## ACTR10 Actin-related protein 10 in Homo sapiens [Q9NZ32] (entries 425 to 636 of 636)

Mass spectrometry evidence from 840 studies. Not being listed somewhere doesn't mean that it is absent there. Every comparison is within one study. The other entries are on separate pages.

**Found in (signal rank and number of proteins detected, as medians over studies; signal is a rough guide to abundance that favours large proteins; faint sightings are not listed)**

• HUVEC-CS cells | #3200 of 5900 (1 study)
• occipital cortex | #2600 of 3800 (1 study)
• heart | #2800 of 4300 (2 studies, 2600 to 2900)
• memory T cells | #3100 of 5500 (1 study)
• 293T cells | #3700 of 7600 (1 study)
• KM12SM cells | #3500 of 6700 (1 study)
• MCF10A cells | #3600 of 7200 (5 studies, 1500 to 4200)
• K562 cells | #3600 of 7100 (13 studies, middle half 3200 to 4100)
• HT-29 cells | #3900 of 8300 (4 studies, 3100 to 4800)
• A1847 cells | #2800 of 4400 (1 study)
• MM.1S cells | #3400 of 6400 (6 studies, 2400 to 4100)
• urothelial cells | #3700 of 7500 (1 study)
• cultured cancer cells | #3900 of 8300 (1 study)
• EGI-1 cells | #3200 of 5800 (1 study)
• Huh7 cells | #3700 of 7500 (8 studies, middle half 3300 to 4100)
• OKF6/TERT1 cells | #2700 of 4100 (1 study)
• NCI-H292 cells | #3300 of 6000 (1 study)
• liver | #3100 of 5100 (11 studies, middle half 2900 to 3200)
• MKL-1 cells (Homo sapiens with Merkel cell polyomavirus) | #2700 of 3900 (1 study)
• HCCLM3 cells | #3300 of 5800 (1 study)
• KM12 cells | #3500 of 6700 (1 study)
• MV4-11 cells | #3500 of 6700 (5 studies, 1700 to 4000)
• cervical squamous cell carcinoma cells | #3400 of 6300 (1 study)
• MUTZ-3 cells | #2800 of 4200 (1 study)
• melanoma | #3700 of 7400 (2 studies, 2600 to 4800)
• liver metastasis | #3600 of 7000 (1 study)
• Caco-2 cells | #3300 of 6000 (4 studies, 2000 to 4000)
• jejunal mucosa | #3500 of 6400 (1 study)
• Kasumi-1 cells | #3300 of 5900 (1 study)
• MEL202 R625G-DEG cells | #3800 of 7900 (1 study)
• 293T cells (Homo sapiens with Severe acute respiratory syndrome coronavirus 2) | #3800 of 7600 (1 study)
• MM6 cells | #3400 of 5900 (1 study)
• urothelial cells (Homo sapiens with BK polyomavirus) | #3800 of 7500 (1 study)
• KMS-34 cells | #3000 of 4700 (1 study)
• CD8+ CAR-T cells | #3500 of 6400 (1 study)
• A549 cells (Homo sapiens with Simian adenovirus Y25 with Severe acute respiratory syndrome coronavirus 2) | #3500 of 6400 (1 study)
• bone marrow plasma cells | #3400 of 5900 (1 study)
• Mono-Mac-6 cells | #3400 of 6000 (1 study)
• iPSC-derived cardiac cells | #3700 of 6800 (1 study)
• breast tumor | #3400 of 5800 (2 studies, 3200 to 3600)
• D283 Med cells | #4300 of 9600 (1 study)
• Capan-2 cells | #3100 of 4900 (1 study)
• NIH:OVCAR-3 cells | #3100 of 4900 (1 study)
• cardiac organoids | #3200 of 5200 (2 studies, 2700 to 3800)
• breast | #3600 of 6600 (2 studies, 3400 to 3900)
• ME-1 cells | #3400 of 5800 (1 study)
• A2780 cells | #3900 of 7600 (2 studies, 3400 to 4400)
• EOL-1 cells | #3400 of 5900 (1 study)
• A549-ACE2 cells (Homo sapiens with Severe acute respiratory syndrome-related coronavirus) | #3400 of 5700 (1 study)
• CaOV3 cells | #3200 of 5000 (1 study)
• HPAF-II cells | #3200 of 4900 (1 study)
• SK-MEL-2 cells | #3600 of 6600 (1 study)
• NCI-H1568 cells | #3800 of 7200 (1 study)
• colorectal cancer organoids | #3600 of 6300 (2 studies, 3300 to 4000)
• MOLM-13 cells | #4000 of 7600 (2 studies, 3800 to 4200)
• HPNE cells | #3200 of 4900 (1 study)
• H441 cells | #4000 of 7700 (2 studies, 3500 to 4600)
• pancreatic stroma | #3400 of 5300 (1 study)
• iPSC-derived microglia | #3800 of 6700 (2 studies, 3300 to 4200)
• Calu-3 cells (Homo sapiens with Severe acute respiratory syndrome coronavirus 2) | #4000 of 7400 (4 studies, 2100 to 4300)
• OVSAHO cells | #3300 of 5000 (1 study)
• HL-60 cells | #3500 of 5700 (3 studies, 2800 to 3700)
• RPMI-8226 cells | #3700 of 6200 (2 studies, 3300 to 4000)
• astrocytes (Homo sapiens with Human immunodeficiency virus 1 with Severe acute respiratory syndrome coronavirus 2) | #3500 of 5600 (1 study)
• U1 cells (Homo sapiens with Human immunodeficiency virus 1) | #3800 of 6400 (1 study)
• SCaBER cells | #3500 of 5400 (1 study)
• RS4;11 cells | #3600 of 5800 (1 study)
• gastric cancer cell lines | #4100 of 7500 (1 study)
• iPSC-derived midbrain progenitor cells | #3900 of 6700 (1 study)
• astrocytes (Homo sapiens with Severe acute respiratory syndrome coronavirus 2) | #3500 of 5600 (1 study)
• THP-1 cells | #3700 of 6100 (7 studies, 2300 to 4000)
• peripheral blood leukemia cells | #3600 of 5600 (2 studies, 3300 to 3800)
• left atrium | #3500 of 5300 (1 study)
• A375R cells | #3600 of 5600 (1 study)
• HEL92.1.7 cells | #3700 of 5800 (1 study)
• H4 cells | #3400 of 5100 (1 study)
• NB4 cells | #3700 of 6000 (1 study)
• ES-2 cells | #3300 of 4800 (1 study)
• HFF-1 cells (Homo sapiens with Human betaherpesvirus 5) | #3400 of 5100 (1 study)
• 22Rv1 cells | #3600 of 5600 (4 studies, 3000 to 3900)
• UT-7 cells | #3700 of 5900 (1 study)
• aortic smooth muscle cells | #3500 of 5300 (1 study)
• HEL cells | #3600 of 5500 (1 study)
• LS174T cells | #3700 of 6000 (1 study)
• OCI-AML3 cells | #3800 of 6000 (1 study)
• SIG-M5 cells | #3700 of 5800 (1 study)
• ML-2 cells | #3700 of 5800 (1 study)
• Calu-3 cells | #4200 of 7400 (2 studies, 4100 to 4300)
• skin tumor | #3900 of 6500 (1 study)
• SD-1 cells | #3700 of 5700 (1 study)
• PNT1A cells | #3600 of 5300 (1 study)
• pluripotent stem cells | #3700 of 5600 (1 study)
• PL-21 cells | #3800 of 5700 (1 study)
• pelvis | #3700 of 5400 (1 study)
• OCI-AML2 cells | #3900 of 6100 (1 study)
• KBM-7 cells | #4400 of 7500 (1 study)
• Hs 578T cells | #3900 of 5800 (1 study)
• peripheral blood AML blasts | #3800 of 5500 (1 study)
• transplanted colon organoids | #4200 of 6700 (1 study)
• KG-1 cells | #4000 of 6000 (1 study)
• SET-2 cells | #4000 of 5900 (1 study)
• PLB-985 cells | #4000 of 5900 (1 study)
• VCaP cells | #4100 of 6300 (2 studies, 3800 to 4400)
• OCI-AML5 cells | #4000 of 5900 (1 study)
• blastocyst | #4000 of 5800 (1 study)
• SKM-1 cells | #4000 of 6000 (1 study)
• colon goblet cells | #4300 of 6800 (1 study)
• proximal tubular epithelial cells | #4300 of 6400 (1 study)
• GP2d cells | #4200 of 6200 (1 study)
• KG-1a cells | #4200 of 6000 (1 study)
• PEO1 cells | #4300 of 6300 (1 study)
• MD55A3 cells | #4800 of 7700 (1 study)
• Huh7 cells (Homo sapiens with MERS coronavirus) | #4500 of 6900 (1 study)
• colon organoids | #4700 of 7500 (1 study)
• N/TERT-1 keratinocytes | #4700 of 6900 (1 study)
• WM239A cells | #4800 of 7100 (1 study)

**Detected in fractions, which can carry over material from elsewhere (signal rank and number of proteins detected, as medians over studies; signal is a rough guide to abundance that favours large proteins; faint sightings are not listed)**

• HEK293F cells, cytoplasm | #1100 of 5700 (1 study)
• IMR-90 cells, soluble fraction | #1200 of 7100 (1 study)
• IMR-90 cells, insoluble fraction | #1500 of 7300 (1 study)
• fibroblasts, cytosol | #1600 of 6100 (1 study)
• fibroblasts, cytosol (Homo sapiens with Murine respirovirus) | #1600 of 5900 (1 study)

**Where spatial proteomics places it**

• actin cytoskeleton | U2OS cells
• cytosol | NCI-H1975 cells, NCI-H2009 cells, NCI-H727 cells, HEK293 cells

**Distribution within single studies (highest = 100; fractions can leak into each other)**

• TALL-104 cells 100, CCRF-HSB-2 cells 80, BE-13 cells 80, MOLT-17 cells 79, down to MHH-CALL-4 cells 36
• COR-L24 cells 100, TT cells 73, KYSE-270 cells 35, SU.86.86 cells 29
• HUVEC 100, iPSC-derived endothelial cells 87, induced pluripotent stem cells 39
• RPE1 cells 100, U2OS cells 80, HEK293T cells 77, HCT116 cells 56
• HLE cells 100, SNU-387 cells 96, HLF cells 84, PH5CH hepatocytes 71, down to HuH-6 cells 43
• SK-MEL-147 cells 100, NCI-H1975 cells 96, MCF7 cells 92, BLM cells 88, down to K562 cells 40
• PANC-1 cells 100, HPAC cells 62, Panc 10.05 cells 57, AsPC-1 cells 48, down to MIA PaCa-2 cells 37
• HLE cells 100, SNU-387 cells 94, HLF cells 84, PH5CH cells 71, down to Huh-6 cells 43
• fractions of neural stem cells: cytosol 100, whole 95, nucleus 46
• fractions of MDA-MB-231 cells: blebbisomes 100, large extracellular vesicles 72, motile vesicles 65, small extracellular vesicles 37

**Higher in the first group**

• osteogenic induction for 14 days vs growth medium (day 0), mock control cells [human ASC/TERT1 adipose-derived mesenchymal stem cells carrying an empty vector]: 1.6-fold (n=3)
• day 43 vs day 0 of differentiation [human cerebral organoids derived from stem cells]: 1.5-fold (n=4)
• day 70 vs day 0 of differentiation [human cerebral organoids derived from stem cells]: 1.8-fold (n=4)
• day 120 vs day 0 of differentiation [human cerebral organoids derived from stem cells]: 1.7-fold (n=4)
• cortical organoids (IDMA medium) vs undifferentiated iPSCs [10-week cortical organoids differentiated from human induced pluripotent stem cells vs human induced pluripotent stem cells (UCLiOO017-A-1 line)]: 7.4-fold (n=3)
• cortical organoids (BrainPhys medium) vs undifferentiated iPSCs [10-week cortical organoids differentiated from human induced pluripotent stem cells vs human induced pluripotent stem cells (UCLiOO017-A-1 line)]: 5.4-fold (n=3)
• gefitinib-resistant HCC827/GR vs parental HCC827 [human HCC827 lung adenocarcinoma cells]: 1.7-fold (n=3)
• ionizing radiation-induced senescence vs proliferating cells [human hTERT RPE-1 retinal pigment epithelial cells]: 1.5-fold (n=4)
• Ngn2-induced neurons (18 days) vs hiPSCs [human hiPSC-derived Ngn2-induced neurons vs human hiPSCs]: 6.2-fold (n=2)
• day 1 vs day 0 of neuronal differentiation [H9 human embryonic stem cells differentiating into induced neurons by NGN2 induction]: 1.3-fold (n=2)
• day 2 vs day 0 of neuronal differentiation [H9 human embryonic stem cells differentiating into induced neurons by NGN2 induction]: 1.7-fold (n=2)
• day 4 vs day 0 of neuronal differentiation [H9 human embryonic stem cells differentiating into induced neurons by NGN2 induction]: 1.8-fold (n=2)
• day 6 vs day 0 of neuronal differentiation [H9 human embryonic stem cells differentiating into induced neurons by NGN2 induction]: 1.8-fold (n=2); this study has 4 more such comparisons
• 9 days of differentiation vs undifferentiated iPSCs [human iPSC-derived NGN2-induced glial-free excitatory neurons (igNeurons) differentiated from iPSCs]: 4.7-fold (n=3)
• day 40 neurons vs undifferentiated iPSCs [human iPSC-derived NGN2-induced glial-free excitatory neurons (igNeurons) differentiated from iPSCs]: 4.5-fold (n=3)
• day 7 of neuronal induction vs undifferentiated iPSCs [human iPSC-derived cells carrying doxycycline-inducible NGN2, cultured feeder-free]: 3.5-fold (n=3)
• day 14 of neuronal induction vs undifferentiated iPSCs [human iPSC-derived cells carrying doxycycline-inducible NGN2, cultured feeder-free]: 2.8-fold (n=3)
• day 60 vs day 5 of maturation, cTnC D65A mutant [human iPSC-derived cardiomyocytes]: 5.4-fold (n=3)
• iPSC-derived endothelial cells (day 21) vs undifferentiated iPSCs [human iPSC-derived endothelial cells vs human induced pluripotent stem cells]: 2.3-fold (n=3)
• day 17 of differentiation vs day 0 [human induced pluripotent stem cells differentiated into keratinocytes in culture]: 2.2-fold (n=5)
• day 3 of neuronal differentiation vs undifferentiated iPSCs [human KOLF2.1J iPSCs differentiated into neurons in culture]: 1.8-fold (n=5)
• day 7 of neuronal differentiation vs undifferentiated iPSCs [human KOLF2.1J iPSCs differentiated into neurons in culture]: 2.2-fold (n=5)
• day 10 of neuronal differentiation vs undifferentiated iPSCs [human KOLF2.1J iPSCs differentiated into neurons in culture]: 3.3-fold (n=5)
• day 14 of neuronal differentiation vs undifferentiated iPSCs [human KOLF2.1J iPSCs differentiated into neurons in culture]: 3.6-fold (n=5); this study has 2 more such comparisons
• day 3 vs day 0 of doxycycline-induced NGN3 differentiation [human NGN3-inducible iPSC-derived neurons (NGN3m line) differentiated in culture]: 1.8-fold (n=3)
• day 5 vs day 0 of doxycycline-induced NGN3 differentiation [human NGN3-inducible iPSC-derived neurons (NGN3m line) differentiated in culture]: 4-fold (n=3)
• day 5 vs day 3 of doxycycline-induced NGN3 differentiation [human NGN3-inducible iPSC-derived neurons (NGN3m line) differentiated in culture]: 2-fold (n=3)
• day 4 of differentiation vs day 0 iPSCs [human Ff-I01 iPSCs differentiated into hepatocyte-like cells in 2D culture]: 1.4-fold (n=2)
• day 15 of differentiation vs day 0, wild type [human LUHMES cells differentiated towards neurons in culture]: 2.7-fold (n=3)
• TGF-β1 (10 days) vs untreated [human MCF10A cells]: 1.4-fold (n=2)
• ruxolitinib vs untreated, both in hypoxia (1% O2) [mitochondria isolated from human MCF-7 cells]: 1.8-fold
• MDA-MB-231 triple-negative breast cancer cells vs non-tumorigenic MCF-10A cells [human MDA-MB-231 breast cancer cells vs human MCF-10A breast epithelial cells]: 1.6-fold (n=9)
• day 10 vs day 1 of differentiation, with IGF1 [primary human myotubes differentiated in culture from skeletal muscle myoblasts in serum-free medium]: 1.6-fold (n=4)
• day 8 vs day 0 of neuronal induction, 2D culture [human ReNcell neural stem cells differentiated into neurons]: 1.5-fold (n=2)
• day 18 vs day 0 of neuronal induction, 2D culture [human ReNcell neural stem cells differentiated into neurons]: 1.4-fold (n=2)
• 2 days after wounding vs 1 day after wounding [full-thickness skin biopsies from leg wounds of healthy older adults]: 1.6-fold (n=14)
• 4 days vs 0 min of differentiation [human pluripotent stem cells differentiating into cerebral organoids]: 1.3-fold (n=4)
• 8 days vs 0 min of differentiation [human pluripotent stem cells differentiating into cerebral organoids]: 1.4-fold (n=4)
• MZ1-resistant vs parental [human SUM159 breast cancer cells]: 1.6-fold (n=4)
• 1 nM R1881 for 28 h vs DMSO [human VCaP prostate cancer cells after 2 days in hormone-deprived medium]: 1.6-fold (n=3)

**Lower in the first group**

• SARS-CoV-2 infection vs mock [primary human brain astrocytes cultured from healthy cortical tissue]: 1.3-fold (n=3)
• narciclasine (24 h) vs DMSO [human HMC3 microglial cells]: 1.5-fold (n=3)
• iPSC 201B7 vs parental dermal fibroblasts [human induced pluripotent stem cells 201B7 vs human dermal fibroblasts HDF1388 in culture]: 2.4-fold (n=3)
• ATP6V1E1 knockdown vs non-targeting control [lysosomes isolated by Lyso-IP from human K562 CRISPRi cells (total lysosomal extract)]: 1.4-fold (n=3)
• LNCaP prostate cancer cells vs benign RWPE-1 cells, both in MEM [human LNCaP prostate cancer cells vs human RWPE-1 benign prostate epithelial cells]: 1.5-fold (n=3)
• 500 nM brequinar (7 days) vs DMSO [human PaTu-8902 pancreatic cancer cells]: 1.4-fold (n=3)
• reconditioning with whole blood vs decellularized [tissue-engineered human veins]: 1.5-fold (n=15)

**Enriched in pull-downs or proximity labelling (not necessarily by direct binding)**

• GFP-NRBP1 pull-down vs wild-type cells (no GFP), untreated [anti-GFP pull-downs from human HEK293 cells]: 2-fold (n=5, technical repeats)
• BirA-KINDLIN3 vs wild type, both with biotin [streptavidin pull-downs from human NB4 promyelocytic leukemia cells differentiated with ATRA for 7 days]: quantified only in BirA-KINDLIN3 + biotin (n=3)
• endocytosed biotinylated capture vs control capture, hypoxia [streptavidin pull-downs from human U87MG glioma cells]: 4.6-fold (n=3)

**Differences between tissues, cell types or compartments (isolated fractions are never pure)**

• embryonal carcinoma cells vs foreskin fibroblasts [Homo sapiens]: quantified only in Fibroblasts (n=3)
• cancer-associated fibroblasts vs cancer cell lines [Homo sapiens]: 1.8-fold higher (n=3)
• nucleus vs cytosol, resting cells [Homo sapiens CD4+ T cells]: 3.9-fold lower (n=3)
• membrane/organelle fraction vs cytosol, resting cells [Homo sapiens CD4+ T cells]: 3.1-fold lower (n=3)
• isolated cerebral vessels vs bulk cortical tissue [cortical brain tissue of healthy adult humans]: 2.1-fold lower (n=4)
• embryonic stem cells vs foreskin fibroblasts [Homo sapiens]: 2.9-fold lower (n=3)
• foreskin fibroblasts vs H9 embryonic stem cells [Homo sapiens]: 1.5-fold higher (n=3)
• foreskin fibroblasts vs HS980 embryonic stem cells [Homo sapiens]: 1.5-fold higher (n=3)
• nuclear vs cytoplasmic fraction, mock-infected [Homo sapiens foreskin fibroblasts]: 4.3-fold lower (n=3)
• nuclear fraction vs cytoplasmic fraction [Homo sapiens HEK293F cells]: 1.8-fold lower (n=4)
• HepG2 cells vs PH5CH hepatocytes [Homo sapiens]: 1.5-fold lower (n=3)
• HUVECs vs iPSCs [Homo sapiens]: 2.4-fold higher (n=3)
• neurites vs somata, wild-type ZNF804A [Homo sapiens iPSC-derived cortical neurons]: 3.5-fold higher (n=5)
• MoVes vs small EVs [extracellular vesicles from human MDA-MB-231 breast cancer cells]: 1.8-fold higher (n=3)
• nucleus vs whole cell input [human neural stem cells]: 1.9-fold lower (n=4)
• nucleus vs cytosol [human neural stem cells]: 2.1-fold lower (n=4)
• hSYN1::dTomato+ neurons vs SOX2::EGFP+ progenitors at day 40 [Homo sapiens]: 1.4-fold higher (n=3)
• hSYN1::dTomato+ neurons vs SOX2::EGFP+ progenitors at day 60 [Homo sapiens]: 1.4-fold higher (n=3)

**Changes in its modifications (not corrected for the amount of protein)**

• K173 ubiquitylation (GlyGly on lysine) (Q9NZ32): atrial fibrillation vs sinus rhythm [left atrial appendage tissue of patients undergoing cardiac valve surgery]: 1.6-fold higher (n=3)
• S241 phosphorylation (Q9NZ32): DYRK1A(WT)-SFB overexpression vs parental [human RPE-1 retinal pigment epithelial cells]: 2.3-fold higher (n=4)
• S241 phosphorylation (Q9NZ32): kinase-dead DYRK1A(K188R)-SFB vs wild-type DYRK1A-SFB overexpression [human RPE-1 retinal pigment epithelial cells]: 2.3-fold lower (n=4)
• S414 phosphorylation (Q9NZ32): okadaic acid vs untreated [human retinal pigment epithelial cells]: 1.3-fold lower (n=3)
• S414 phosphorylation (Q9NZ32): DYRK1B-SFB overexpression (doxycycline, 36 h) vs DYRK1B control line [human RPE1 epithelial cells]: 1.4-fold higher (n=2)
• S414 phosphorylation (Q9NZ32): 8 days vs 0 min of differentiation [human pluripotent stem cells differentiating into cerebral organoids]: 1.6-fold higher (n=4)
• Y4 tyrosine phosphorylation (Q9NZ32): CSK inhibitor (15 min) vs DMSO [human DOHH2 B-cell lymphoma cells]: 1.5-fold lower (n=3)
• Y4 tyrosine phosphorylation (Q9NZ32): CSK inhibitor (120 min) vs DMSO [human DOHH2 B-cell lymphoma cells]: 3-fold lower (n=3)
• Y4 tyrosine phosphorylation (Q9NZ32): 3-IB-PP1 (120 min) vs DMSO [human TMD8 B-cell lymphoma cells expressing analog-sensitive CSK-T266G]: 1.6-fold lower (n=2)
• Y4 tyrosine phosphorylation (Q9NZ32): CSK inhibitor (15 min) vs DMSO [human TMD8 B-cell lymphoma cells]: 1.7-fold lower (n=3)
• Y4 tyrosine phosphorylation (Q9NZ32): CSK inhibitor (120 min) vs DMSO [human TMD8 B-cell lymphoma cells]: 2.6-fold lower (n=3)